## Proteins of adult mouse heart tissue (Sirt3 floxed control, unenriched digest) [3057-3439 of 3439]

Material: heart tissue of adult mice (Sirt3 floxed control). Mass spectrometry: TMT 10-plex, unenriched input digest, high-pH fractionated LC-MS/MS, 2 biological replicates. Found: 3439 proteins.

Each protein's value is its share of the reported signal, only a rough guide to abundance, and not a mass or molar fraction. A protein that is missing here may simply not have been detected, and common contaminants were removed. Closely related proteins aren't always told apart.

Formin-like protein 1 (Fmnl1): 8.7 ppm; Neutrophilic granule protein (Ngp): 8.7 ppm; Coiled-coil domain-containing protein 43 (Ccdc43): 8.7 ppm; Apoptosis-stimulating of p53 protein 1 (Ppp1r13b): 8.6 ppm; Corticosteroid-binding globulin (Serpina6): 8.6 ppm; UPF0696 protein C11orf68 homolog (Bles03): 8.6 ppm; Myoferlin (Myof): 8.6 ppm; Mitochondrial import inner membrane translocase subunit Tim10 B (Timm10b): 8.6 ppm; Mitogen-activated protein kinase kinase kinase 5 (Map3k5): 8.6 ppm; Prostaglandin G/H synthase 1 (Ptgs1): 8.6 ppm; ADP-ribosylation factor-like protein 2 (Arl2): 8.6 ppm.
Extracellular superoxide dismutase [Cu-Zn] (Sod3): 8.6 ppm; Threonine synthase-like 2 (Thnsl2): 8.6 ppm; Heterogeneous nuclear ribonucleoprotein L-like (Hnrnpll): 8.6 ppm; Xaa-Pro aminopeptidase 3 (Xpnpep3): 8.5 ppm; Sorting nexin-27 (Snx27): 8.5 ppm; OTU domain-containing protein 6B (Otud6b): 8.5 ppm; Histone H1.1 (H1-1): 8.5 ppm; Uncharacterized protein FLJ45252 homolog (Q6PIU9): 8.4 ppm; ADP-ribosylation factor GTPase-activating protein 2 (Arfgap2): 8.4 ppm; PEST proteolytic signal-containing nuclear protein (Pcnp): 8.4 ppm; UMP-CMP kinase 2, mitochondrial (Cmpk2): 8.4 ppm.
Probable ATP-dependent RNA helicase DDX46 (Ddx46): 8.4 ppm; Sodium/hydrogen exchanger 1 (Slc9a1): 8.3 ppm; Protein farnesyltransferase/geranylgeranyltransferase type-1 subunit alpha (Fnta): 8.3 ppm; FK506-binding protein 15 (Fkbp15): 8.3 ppm; Butyrophilin-like protein 9 (Btnl9): 8.3 ppm; Eukaryotic translation elongation factor 1 epsilon-1 (Eef1e1): 8.3 ppm; Small acidic protein (Smap): 8.2 ppm; Exosome complex component RRP4 (Exosc2): 8.2 ppm; Trafficking protein particle complex subunit 11 (Trappc11): 8.2 ppm; RIKEN cDNA 2310035C23 gene (2310035C23Rik): 8.1 ppm; Microtubule-associated protein 6 (Map6): 8.1 ppm.
Vacuolar protein sorting-associated protein 33B (Vps33b): 8.1 ppm; Protein pelota homolog (Pelo): 8.1 ppm; 1-acylglycerol-3-phosphate O-acyltransferase ABHD5 (Abhd5): 8.1 ppm; Casein kinase II subunit beta (Csnk2b): 8 ppm; StAR-related lipid transfer protein 7, mitochondrial (Stard7): 8 ppm; Alkaline phosphatase, tissue-nonspecific isozyme (Alpl): 8 ppm; Mast cell protease 4 (Mcpt4): 8 ppm; Acetyl-CoA acetyltransferase, cytosolic (Acat2): 8 ppm; Microtubule-associated protein 1B (Map1b): 7.9 ppm; Arfaptin-1 (Arfip1): 7.9 ppm; Ankyrin repeat and SOCS box protein 15 (Asb15): 7.9 ppm.
Importin-4 (Ipo4): 7.9 ppm; GDP-L-fucose synthase (Gfus): 7.9 ppm; Casein kinase I isoform epsilon (Csnk1e): 7.9 ppm; Transcriptional repressor CTCF (Ctcf): 7.9 ppm; V-type proton ATPase subunit H (Atp6v1h): 7.8 ppm; Serine/arginine-rich splicing factor 10 (Srsf10): 7.8 ppm; Coiled-coil and C2 domain-containing protein 1B (Cc2d1b): 7.8 ppm; Carboxypeptidase N catalytic chain (Cpn1): 7.8 ppm; Immunoglobulin kappa chain variable 8-30 (Igkv8-30): 7.8 ppm; AKT-interacting protein (Aktip): 7.7 ppm; Ig kappa chain V-V region MOPC 173 (P01643): 7.7 ppm.
Lymphatic vessel endothelial hyaluronic acid receptor 1 (Lyve1): 7.7 ppm; GTP-binding protein 1 (Gtpbp1): 7.7 ppm; Transcription elongation regulator 1 (Tcerg1): 7.6 ppm; Rab GTPase-binding effector protein 1 (Rabep1): 7.6 ppm; Pantothenate kinase 1 (Pank1): 7.6 ppm; MCG7614, isoform CRA_c (Srsf5): 7.6 ppm; Polyadenylate-binding protein-interacting protein 1 (Paip1): 7.6 ppm; Synaptosomal-associated protein 29 (Snap29): 7.6 ppm; Sorting nexin-9 (Snx9): 7.6 ppm; Exocyst complex component 4 (Exoc4): 7.6 ppm; Long-chain fatty acid transport protein 4 (Slc27a4): 7.5 ppm.
Transmembrane anterior posterior transformation protein 1 (Tapt1): 7.5 ppm; Microtubule-associated protein 1S (Map1s): 7.5 ppm; ATP-binding cassette sub-family C member 4 (Abcc4): 7.5 ppm; Amino acid transporter heavy chain SLC3A2 (Slc3a2): 7.5 ppm; Hormone-sensitive lipase (Lipe): 7.5 ppm; Disabled homolog 2 (Dab2): 7.5 ppm; Large ribosomal subunit protein uL18m (Mrpl18): 7.5 ppm; Tether containing UBX domain for GLUT4 (Aspscr1): 7.5 ppm; Protein PRRC2A (Prrc2a): 7.4 ppm; FAS-associated factor 2 (Faf2): 7.4 ppm; Cleavage and polyadenylation-specificity factor subunit 6 (Cpsf6): 7.4 ppm.
Coagulation factor XII (F12): 7.4 ppm; EGF-containing fibulin-like extracellular matrix protein 1 (Efemp1): 7.3 ppm; Host cell factor 1 (Hcfc1): 7.3 ppm; RNA-binding motif, single-stranded-interacting protein 2 (Rbms2/Rbms1): 7.3 ppm; Prolyl-tRNA synthetase associated domain-containing protein 1 (Prorsd1): 7.2 ppm; Bone marrow stromal antigen 2 (Bst2): 7.2 ppm; Stromal cell-derived factor 2 (Sdf2): 7.2 ppm; Protein sel-1 homolog 1 (Sel1l): 7.1 ppm; IST1 homolog (Ist1): 7.1 ppm; SH3 and multiple ankyrin repeat domains protein 3 (Shank3): 7 ppm; Gene model 561, (NCBI) (Smim26): 7 ppm.
Rab11 family-interacting protein 5 (Rab11fip5): 7 ppm; Beta-mannosidase (Manba): 7 ppm; Transmembrane protein 135 (Tmem135): 7 ppm; Kinesin light chain 4 (Klc4): 7 ppm; Ig heavy chain V region 6.96 (P18528): 7 ppm; Apolipoprotein B-100 (Apob): 6.9 ppm; Mitogen-activated protein kinase (Mapk10): 6.9 ppm; Dynein light chain 1, cytoplasmic (Dynll1): 6.9 ppm; Tumor protein p53-inducible protein 11 (Trp53i11): 6.9 ppm; Death-associated protein 1 (Dap): 6.8 ppm; Autophagy-related protein 16-1 (Atg16l1): 6.8 ppm.
Disintegrin and metalloproteinase domain-containing protein 10 (Adam10): 6.8 ppm; Serine/arginine-rich-splicing factor 4 (Srsf4): 6.8 ppm; WD repeat-containing protein 41 (Wdr41): 6.8 ppm; Rho GTPase-activating protein 26 (Arhgap26): 6.8 ppm; Type II inositol 3,4-bisphosphate 4-phosphatase (Inpp4b): 6.8 ppm; UDP-N-acetylhexosamine pyrophosphorylase (Uap1): 6.7 ppm; Translation initiation factor eIF-2B subunit delta (Eif2b4): 6.7 ppm; PDZ domain-containing protein GIPC1 (Gipc1): 6.7 ppm; Calcium/calmodulin-dependent protein kinase II, beta, isoform CRA_b (Camk2b): 6.7 ppm; Protein phosphatase 1 regulatory subunit 12C (Ppp1r12c): 6.7 ppm; ATP-binding cassette sub-family D member 1 (Abcd1): 6.7 ppm.
Dual specificity mitogen-activated protein kinase kinase 6 (Map2k6): 6.6 ppm; Stromal interaction molecule 1 (Stim1): 6.6 ppm; Leiomodin-1 (Lmod1): 6.5 ppm; Kinesin light chain 2 (Klc2): 6.5 ppm; Trafficking protein particle complex subunit 9 (Trappc9): 6.5 ppm; Ubiquinol-cytochrome c reductase complex assembly factor 4 (Uqcc4): 6.5 ppm; Ubiquitin carboxyl-terminal hydrolase 13 (Usp13): 6.5 ppm; Diphosphoinositol polyphosphate phosphohydrolase 2 (Nudt4): 6.5 ppm; Splicing factor 3A subunit 2 (Sf3a2): 6.4 ppm; Armadillo repeat-containing protein 6 (Armc6): 6.4 ppm; Ribosomal protein S6 kinase beta-1 (Rps6kb1): 6.4 ppm.
Cell division cycle and apoptosis regulator protein 1 (Ccar1): 6.4 ppm; Armadillo-like helical domain-containing protein 3 (Armh3): 6.4 ppm; Polyadenylate-binding protein 2 (Pabpn1): 6.3 ppm; Nucleobindin-2 (Nucb2/Nucb1/Atp5me): 6.3 ppm; Lipoyl synthase, mitochondrial (Lias): 6.3 ppm; Synaptosomal-associated protein (Snap23): 6.3 ppm; Solute carrier family 25 member 16 (Slc25a16): 6.3 ppm; Pleckstrin homology domain-containing family M member 2 (Plekhm2): 6.3 ppm; COMM domain-containing protein 5 (Commd5): 6.3 ppm; Cell cycle exit and neuronal differentiation protein 1 (Cend1): 6.3 ppm; Serine/threonine-protein phosphatase 2A 56 kDa regulatory subunit epsilon isoform (Ppp2r5e): 6.2 ppm.
Mitogen-activated protein kinase kinase kinase kinase (Map4k5): 6.2 ppm; MYG1 exonuclease (Myg1): 6.2 ppm; Dual E2 ubiquitin-conjugating enzyme/E3 ubiquitin-protein ligase BIRC6 (Birc6): 6.2 ppm; Geranylgeranyl transferase type-1 subunit beta (Pggt1b): 6.2 ppm; Epidermal growth factor receptor substrate 15 (Eps15): 6.2 ppm; DDB1- and CUL4-associated factor 11 (Dcaf11): 6.2 ppm; 3',5'-cyclic-AMP phosphodiesterase 4A (Pde4a): 6.2 ppm; Multivesicular body subunit 12B (Mvb12b): 6.1 ppm; Protein scribble homolog (Scrib): 6.1 ppm; Acyl-coenzyme A thioesterase 11 (Acot11): 6 ppm; TSC22 domain family protein 1 (Tsc22d1): 6 ppm.
Methionine aminopeptidase 1D, mitochondrial (Metap1d): 6 ppm; Transforming growth factor beta-1-induced transcript 1 protein (Tgfb1i1): 6 ppm; Plasmalemma vesicle-associated protein (Plvap): 6 ppm; Procollagen-proline, 2-oxoglutarate 4-dioxygenase (Proline 4-hydroxylase), alpha II polypeptide, isoform CRA_f (P4ha2): 6 ppm; E3 ubiquitin/ISG15 ligase TRIM25 (Trim25): 6 ppm; Luc7-like protein 3 (Luc7l3): 6 ppm; Lambda-crystallin homolog (Cryl1): 6 ppm; THO complex subunit 4 (Alyref): 5.9 ppm; Serine/threonine-protein phosphatase 6 regulatory subunit 1 (Ppp6r1): 5.9 ppm; Hematopoietic lineage cell-specific protein (Hcls1): 5.9 ppm; CDP-diacylglycerol--glycerol-3-phosphate 3-phosphatidyltransferase, mitochondrial (Pgs1): 5.8 ppm.
Phosphatidylinositol transfer protein beta isoform (Pitpnb): 5.8 ppm; Cyclin-dependent kinase inhibitor 1B (Cdkn1b): 5.8 ppm; Regulator of MON1-CCZ1 complex (Rmc1): 5.8 ppm; Nucleotide exchange factor SIL1 (Sil1): 5.8 ppm; Fer-1-like protein 4 (Fer1l4): 5.7 ppm; Multiple coagulation factor deficiency protein 2 homolog (Mcfd2): 5.7 ppm; ER membrane protein complex subunit 3 (Emc3): 5.7 ppm; CAP-Gly domain-containing linker protein 4 (Clip4): 5.7 ppm; Dedicator of cytokinesis protein 6 (Dock6): 5.7 ppm; cGMP-inhibited 3',5'-cyclic phosphodiesterase 3A (Pde3a): 5.7 ppm; NADH dehydrogenase (ubiquinone) complex I, assembly factor 6 (Ndufaf6): 5.7 ppm.
E3 ubiquitin-protein ligase TRIM63 (Trim63): 5.7 ppm; STE20/SPS1-related proline-alanine-rich protein kinase (Stk39): 5.7 ppm; Swi5-dependent recombination DNA repair protein 1 homolog (Sfr1): 5.6 ppm; ADP-ribosylation factor-binding protein GGA2 (Gga2): 5.6 ppm; Nucleolar protein 56 (Nop56): 5.6 ppm; Extracellular matrix protein 1 (Ecm1): 5.6 ppm; Nuclease EXOG, mitochondrial (Exog): 5.5 ppm; HCLS1-associated protein X-1 (Hax1): 5.5 ppm; Protein LBH (Lbh): 5.5 ppm; Methylosome protein WDR77 (Wdr77): 5.5 ppm; General transcription factor IIF subunit 2 (Gtf2f2): 5.5 ppm.
BAG family molecular chaperone regulator 5 (Bag5): 5.5 ppm; HIG1 domain family member 1A, mitochondrial (Higd1a): 5.5 ppm; Serum paraoxonase/arylesterase 2 (Pon2): 5.5 ppm; A-kinase anchor protein 8-like (Akap8l): 5.4 ppm; Osteopetrosis-associated transmembrane protein 1 (Ostm1): 5.4 ppm; Double-stranded RNA-binding protein Staufen homolog 1 (Stau1): 5.4 ppm; Granulins (Grn): 5.4 ppm; Golgin subfamily A member 3 (Golga3): 5.4 ppm; Kelch-like protein 40 (Klhl40): 5.3 ppm; Rap1 GTPase-activating protein 2 (Rap1gap2): 5.3 ppm; Leucine-rich repeat-containing protein 2 (Lrrc2): 5.3 ppm.
ATP-dependent RNA helicase DHX29 (Dhx29): 5.3 ppm; PHD finger protein 20-like protein 1 (Phf20l1): 5.3 ppm; Apoptotic protease-activating factor 1 (Apaf1): 5.3 ppm; Phosphatidylinositol 5-phosphate 4-kinase type-2 beta (Pip4k2b): 5.3 ppm; SRSF protein kinase 3 (Srpk3): 5.3 ppm; Golgi phosphoprotein 3 (Golph3): 5.2 ppm; Carboxypeptidase N subunit 2 (Cpn2): 5.2 ppm; Serine/threonine-protein kinase PRP4 homolog (Prp4k): 5.2 ppm; Cytoplasmic polyadenylation element-binding protein 4 (Cpeb4): 5.2 ppm; MAP kinase-activated protein kinase 3 (Mapkapk3): 5.2 ppm; Rab-like protein 6 (Rabl6): 5.2 ppm.
Translation initiation factor IF-3, mitochondrial (Mtif3): 5.1 ppm; Trafficking protein particle complex subunit 2-like protein (Trappc2l): 5 ppm; Superkiller complex protein 3 (Skic3): 5 ppm; Clathrin coat assembly protein AP180 (Snap91): 5 ppm; Protoheme IX farnesyltransferase, mitochondrial (Cox10): 5 ppm; Protein PAT1 homolog 1 (Patl1): 4.9 ppm; 5'-AMP-activated protein kinase subunit beta-1 (Prkab1): 4.9 ppm; Lipase maturation factor 2 (Lmf2): 4.9 ppm; Serine/threonine-protein kinase STK11 (Stk11): 4.9 ppm; Protein DDI1 homolog 2 (Ddi2): 4.9 ppm; ATP-binding cassette sub-family B member 6 (Abcb6): 4.9 ppm.
L-xylulose reductase (Dcxr): 4.8 ppm; Probable E3 ubiquitin-protein ligase IRF2BPL (Irf2bpl): 4.8 ppm; Translin-associated protein X (Tsnax): 4.8 ppm; Dual specificity phosphatase 28 (Dusp28): 4.8 ppm; SCY1-like protein 2 (Scyl2): 4.8 ppm; V-type proton ATPase subunit D (Atp6v1d): 4.8 ppm; E3 ubiquitin-protein ligase TRIP12 (Trip12): 4.7 ppm; Protein VAC14 homolog (Vac14): 4.7 ppm; Testis-expressed protein 2 (Tex2): 4.7 ppm; Sec24-related gene family, member D (S. cerevisiae) (Sec24d): 4.7 ppm; U8 snoRNA-decapping enzyme (Nudt16): 4.7 ppm.
Protein phosphatase 1J (Ppm1j): 4.6 ppm; Kinesin-like protein KIF1C (Kif1c): 4.6 ppm; Apolipoprotein D (Apod): 4.6 ppm; UBX domain-containing protein 6 (Ubxn6): 4.6 ppm; Endoplasmic reticulum-Golgi intermediate compartment protein 1 (Ergic1): 4.5 ppm; Nucleolar RNA helicase 2 (Ddx21): 4.5 ppm; Transmembrane protein 14C (Tmem14c): 4.4 ppm; Carboxypeptidase B2 (Cpb2): 4.4 ppm; Thrombospondin-4 (Thbs4/Comp): 4.4 ppm; E3 ubiquitin-protein ligase UBR2 (Ubr2): 4.4 ppm; Potassium voltage-gated channel subfamily KQT member 1 (Kcnq1): 4.3 ppm.
Protocadherin 7 (Pcdh7): 4.3 ppm; SAPS domain family, member 3, isoform CRA_c (Ppp6r3): 4.2 ppm; Transcription elongation factor SPT6 (Supt6h): 4.2 ppm; Ankyrin repeat and SOCS box protein 2 (Asb2): 4.2 ppm; Ig kappa chain V-III region CBPC 101 (P01664): 4.2 ppm; Geranylgeranyl transferase type-2 subunit beta (Rabggtb): 4.2 ppm; SRSF protein kinase 2 (Srpk2): 4.1 ppm; Dr1-associated corepressor (Drap1): 4.1 ppm; Ashwin (Q922M7): 4 ppm; RNA-binding protein 8A (Rbm8a): 4 ppm; D-aspartate oxidase (Ddo): 4 ppm.
Amyloid-like protein 2 (Aplp2): 3.9 ppm; SWI/SNF-related matrix-associated actin-dependent regulator of chromatin subfamily E member 1 (Smarce1/Nsf): 3.9 ppm; Vacuolar protein sorting 13D (Vps13d): 3.8 ppm; Ral GTPase-activating protein subunit alpha-1 (Ralgapa1): 3.8 ppm; Translocation protein SEC63 homolog (Sec63): 3.8 ppm; Proteasome inhibitor PI31 subunit (Psmf1): 3.8 ppm; Signal transducing adapter molecule 1 (Stam): 3.8 ppm; Pre-mRNA-processing factor 40 homolog A (Prpf40a): 3.8 ppm; Ras-related protein Rab-24 (Rab24): 3.8 ppm; Ufm1-specific protease 2 (Ufsp2): 3.8 ppm; Pleckstrin homology-like domain family B member 2 (Phldb2): 3.8 ppm.
Phospholipid phosphatase 3 (Plpp3): 3.8 ppm; Myc target protein 1 (Myct1): 3.8 ppm; Cytosolic iron-sulfur assembly component 3 (Ciao3): 3.8 ppm; EMILIN-1 (Emilin1): 3.7 ppm; Prostate androgen-regulated mucin-like protein 1 homolog (Parm1): 3.7 ppm; Protein tyrosine phosphatase type IVA 2 (Ptp4a2): 3.7 ppm; Ephrin-B1 (Efnb1): 3.7 ppm; Ran guanine nucleotide release factor (Rangrf): 3.6 ppm; Guanine nucleotide-binding protein-like 1 (Gnl1): 3.6 ppm; DDB1- and CUL4-associated factor 6 (Dcaf6): 3.6 ppm; Ubiquitin carboxyl-terminal hydrolase 2 (Usp2): 3.6 ppm.
Collagen alpha-1(II) chain (Col2a1): 3.6 ppm; NCK-interacting protein with SH3 domain (Nckipsd): 3.6 ppm; GRB10-interacting GYF protein 2 (Gigyf2): 3.5 ppm; Transcription elongation factor A protein 1 (Tcea1): 3.5 ppm; Alpha-ketoglutarate-dependent dioxygenase alkB homolog 3 (Alkbh3): 3.5 ppm; Protein transport protein Sec23B (Sec23b): 3.4 ppm; Serum response factor (Srf): 3.4 ppm; Protein furry homolog (Fry): 3.4 ppm; Cell division cycle 5-like protein (Cdc5l): 3.3 ppm; Actin-histidine N-methyltransferase (Setd3): 3.3 ppm; La ribonucleoprotein domain family, member 1B (Larp1b): 3.3 ppm.
Very-long-chain (3R)-3-hydroxyacyl-CoA dehydratase 2 (Hacd2): 3.3 ppm; Probable global transcription activator SNF2L2 (Smarca2): 3.3 ppm; Rab GTPase-activating protein 1 (Rabgap1): 3.3 ppm; Adhesion G protein-coupled receptor F5 (Adgrf5): 3.2 ppm; Uncharacterized protein C4orf54 homolog (1110002E22Rik): 3.2 ppm; TAF15 RNA polymerase II, TATA box binding protein (TBP)-associated factor (Taf15): 3.2 ppm; Protein phosphatase 1 regulatory subunit (Ppp1r3d): 3.2 ppm; Protein NEDD1 (Nedd1): 3.1 ppm; Arf-GAP with GTPase, ANK repeat and PH domain-containing protein 3 (Agap3): 3.1 ppm; CUGBP Elav-like family member 2 (Celf2): 3.1 ppm; CD59A glycoprotein (Cd59a): 3.1 ppm.
Proteasome activator complex subunit 3 (Psme3): 3.1 ppm; SH2/SH3 adapter protein Nck1 (Nck1): 3.1 ppm; Nucleolar and coiled-body phosphoprotein 1 (Nolc1): 3.1 ppm; Protein phosphatase 1 regulatory subunit 14A (Ppp1r14a): 3 ppm; Phospholemman (Fxyd1): 3 ppm; Charged multivesicular body protein 6 (Chmp6): 3 ppm; Metallothionein-2 (Mt2): 3 ppm; Beta-galactosidase (Glb1): 3 ppm; Inositol hexakisphosphate and diphosphoinositol-pentakisphosphate kinase 1 (Ppip5k1): 2.9 ppm; Ras-related protein Rab-4B (Rab4b/Rab4a): 2.9 ppm; Methyltransferase HEMK2 (Hemk2): 2.9 ppm.
Signal transducer and activator of transcription 5A (Stat5a): 2.9 ppm; Charged multivesicular body protein 7 (Chmp7): 2.9 ppm; Inhibitor of kappaB kinase gamma (Ikbkg): 2.9 ppm; SH2 domain-containing adapter protein E (She): 2.9 ppm; Band 4.1-like protein 3 (Epb41l3): 2.9 ppm; SNW domain-containing protein 1 (Snw1): 2.9 ppm; E3 ubiquitin-protein ligase KCMF1 (Kcmf1): 2.8 ppm; Importin-9 (Ipo9): 2.8 ppm; SH2 domain-containing protein 4A (Sh2d4a): 2.8 ppm; Exportin-7 (Xpo7): 2.7 ppm; ATP-binding cassette sub-family G member 2 (Abcg2): 2.7 ppm.
Ketosamine-3-kinase (Fn3krp): 2.7 ppm; Disks large-associated protein 4 (Dlgap4): 2.7 ppm; Apoptosis regulator BAX (Bax): 2.7 ppm; CDKN2A-interacting protein (Cdkn2aip): 2.7 ppm; Hsp70-binding protein 1 (Hspbp1): 2.7 ppm; N-acetylmuramoyl-L-alanine amidase (Pglyrp2): 2.7 ppm; AP-1 complex subunit sigma-1A (Ap1s1): 2.7 ppm; Protein Dr1 (Dr1): 2.7 ppm; Large neutral amino acids transporter small subunit 3 (Slc43a1): 2.7 ppm; Anoctamin-10 (Ano10): 2.7 ppm; Serine/threonine-protein kinase 38-like (Stk38l/Stk38): 2.7 ppm.
Zinc finger CCCH type-containing 7B (Zc3h7b): 2.6 ppm; Nischarin (Nisch): 2.6 ppm; La-related protein 4B (Larp4b): 2.6 ppm; Rap guanine nucleotide exchange factor 2 (Rapgef2): 2.5 ppm; p21-activated protein kinase-interacting protein 1 (Pak1ip1): 2.5 ppm; Phosphatidylinositol 4-phosphate 5-kinase type-1 gamma (Pip5k1c): 2.5 ppm; TraB domain-containing protein (Trabd): 2.5 ppm; Plakophilin-4 (Pkp4): 2.5 ppm; Replication protein A 32 kDa subunit (Rpa2): 2.5 ppm; Rho guanine nucleotide exchange factor 12 (Arhgef12): 2.4 ppm; Zinc finger Ran-binding domain-containing protein 2 (Zranb2): 2.4 ppm.
HCLS1-binding protein 3 (Hs1bp3): 2.4 ppm; Liprin-beta-2 (Ppfibp2): 2.3 ppm; Coxsackievirus and adenovirus receptor homolog (Cxadr): 2.3 ppm; Prostacyclin synthase (Ptgis): 2.3 ppm; Protocadherin 1 (Pcdh1): 2.2 ppm; Type 2 phosphatidylinositol 4,5-bisphosphate 4-phosphatase (Pip4p2): 2.2 ppm; U6 snRNA-associated Sm-like protein LSm5 (Lsm5): 2.2 ppm; Leucine zipper protein 1 (Luzp1): 2.2 ppm; Ubiquitin carboxyl-terminal hydrolase 10 (Usp10): 2.1 ppm; Glucosamine-6-phosphate deaminase 2 (Gnpda2): 2.1 ppm; MAPK regulated corepressor interacting protein 2 (Mcrip2): 2.1 ppm.
Sequestosome-1 (Sqstm1): 2.1 ppm; ATP-dependent RNA helicase DDX42 (Ddx42): 2.1 ppm; La-related protein 1 (Larp1): 2 ppm; SNARE-associated protein Snapin (Snapin): 1.9 ppm; Putative oxidoreductase GLYR1 (Glyr1): 1.9 ppm; Non-specific serine/threonine protein kinase (Mark2): 1.9 ppm; Vacuolar protein sorting-associated protein 41 homolog (Vps41): 1.8 ppm; Double-stranded RNA-binding protein Staufen homolog 2 (Stau2): 1.8 ppm; Cyclin-T2 (Ccnt2): 1.8 ppm; Abl interactor 1 (Abi1): 1.8 ppm; Arginine and glutamate-rich protein 1 (Arglu1): 1.7 ppm.
Ceramide synthase 4 (Cers4): 1.7 ppm; Transcription factor E3 (Tfe3): 1.7 ppm; RNA polymerase II subunit A C-terminal domain phosphatase (Ctdp1): 1.6 ppm; Transcription elongation factor A protein 3 (Tcea3): 1.6 ppm; Kinesin-like protein KIF16B (Kif16b): 1.6 ppm; Pre-mRNA-splicing factor SLU7 (Slu7): 1.6 ppm; Cold shock domain-containing protein C2 (Csdc2): 1.6 ppm; FERM, ARHGEF and pleckstrin domain-containing protein 1 (Farp1): 1.6 ppm; START domain-containing protein 10 (Stard10): 1.5 ppm; Rho guanine nucleotide exchange factor 2 (Arhgef2): 1.5 ppm; Dolichyl-diphosphooligosaccharide--protein glycosyltransferase subunit STT3B (Stt3b): 1.5 ppm.
Exocyst complex component 1 (Exoc1): 1.5 ppm; BCL2/adenovirus E1B 19 kDa protein-interacting protein 3 (Bnip3): 1.5 ppm; Disintegrin and metalloproteinase domain-containing protein 17 (Adam17): 1.4 ppm; Dedicator of cytokinesis protein 1 (Dock1): 1.4 ppm; UPF0449 protein C19orf25 homolog (Q9D7E4): 1.4 ppm; Zinc finger protein 638 (Zfp638): 1.4 ppm; Phosphoribosylformylglycinamidine synthase (Pfas): 1.3 ppm; Peroxisomal biogenesis factor 39 (Pex39): 1.2 ppm; Zinc finger and SCAN domain-containing protein 26 (Zscan26): 1.2 ppm; Vesicle transport through interaction with t-SNAREs 1B homolog (Vti1b): 1.2 ppm; Intracellular hyaluronan-binding protein 4 (Habp4): 1.2 ppm.
Oxysterol-binding protein (Osbpl11): 1.2 ppm; Protein phosphatase 1G (Ppm1g): 1.1 ppm; cAMP-dependent protein kinase inhibitor gamma (Pkig): 1.1 ppm; Rho family-interacting cell polarization regulator 1 (Ripor1): 0.99 ppm; Cdc42 effector protein 1 (Cdc42ep1): 0.96 ppm; Phospholipid-transporting ATPase (Atp8a1): 0.84 ppm; Heat shock 70 kDa protein 1-like (Hspa1l): 0.8 ppm; Protein cordon-bleu (Cobl): 0.73 ppm; Inactive rhomboid protein 2 (Rhbdf2): 0.63 ppm.